# ME1 Malic enzyme, Cavia porcellus

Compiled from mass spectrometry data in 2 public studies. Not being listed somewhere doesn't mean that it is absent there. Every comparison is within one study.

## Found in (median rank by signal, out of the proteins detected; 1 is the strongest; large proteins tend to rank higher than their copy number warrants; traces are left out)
• choroid | rank 1100 of 6700 (1 study)
• sclera | rank 1500 of 6100 (1 study)
• retina | rank 1800 of 6600 (1 study)
• cochlea | rank 860 of 1300 (1 study)